**Homo sapiens GALNT13 Polypeptide N-acetylgalactosaminyltransferase 13**

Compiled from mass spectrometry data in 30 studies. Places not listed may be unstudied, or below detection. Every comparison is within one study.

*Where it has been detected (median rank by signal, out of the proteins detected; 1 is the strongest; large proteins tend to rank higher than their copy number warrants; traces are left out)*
  cerebrospinal fluid; #580 of 1200 (8 studies, middle half 500 to 630)
  pancreatic neuroendocrine neoplasm; #2800 of 7000 (1 study)
  aortic smooth muscle cells; #2700 of 5300 (1 study)
  brain; #3000 of 6300 (1 study)
  N/TERT-1 keratinocytes; #3100 of 6900 (1 study)
  iPSC-derived cortical neurons; #3200 of 4600 (1 study)
  A549 cells; #4200 of 7300 (2 studies, 3900 to 4400)
  MRC-5 cells (Homo sapiens with Simian adenovirus Y25 with Severe acute respiratory syndrome coronavirus 2); #3700 of 5900 (1 study)
  SW620 cells; #4200 of 7200 (1 study)
  MRC-5 cells; #3900 of 5900 (1 study)
  KCNR cells; #4700 of 8700 (1 study)
  BE(2)-C cells; #4500 of 7400 (1 study)
  COR-L24 cells; #4800 of 8500 (1 study)
  blastocyst; #3900 of 5800 (1 study)
  MAST109 cells; #4900 of 8700 (1 study)
  tumor; #4300 of 6200 (1 study)
  iPSC-derived astrocytes (Homo sapiens with JC polyomavirus); #4800 of 7600 (1 study)
  Mast97 cells; #5300 of 8700 (1 study)
  SH-SY5Y cells; #5200 of 8100 (2 studies, 4900 to 5500)
  TT cells; #5400 of 8100 (1 study)

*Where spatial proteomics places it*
  Golgi apparatus; iNeurons

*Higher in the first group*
  3D culture vs 2D adherent culture, control shGFP cells [human A673 Ewing sarcoma cells]: 1.4-fold (n=3)

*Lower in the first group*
  erdafitinib-resistant vs parental [human JMSU1 bladder cancer cells]: 1.7-fold (n=3)
  palbociclib (7 days) vs DMSO, in serum-containing medium [human MDA-MB-231 breast cancer cells]: 2.4-fold (n=2)
  palbociclib (7 days) vs DMSO, serum-free medium for the last 24 h [human MDA-MB-231 breast cancer cells]: 2.2-fold (n=3)
  IFN-γ (48 h) vs no IFN-γ, both with negative control siRNA [human NCI-H1944 lung adenocarcinoma cells]: 1.7-fold (n=3)
  IFN-γ (48 h) vs no IFN-γ, both with PTP4A1 siRNA [human NCI-H1944 lung adenocarcinoma cells]: 1.4-fold (n=3)
  differentiated vs undifferentiated, wild type [human SH-SY5Y neuroblastoma cells]: quantified only in Undiff WT (n=3)

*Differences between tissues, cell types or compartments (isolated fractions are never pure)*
  late vs early endosomes, infected without amphotericin B [Homo sapiens A549 cells]: 1.5-fold lower (n=3)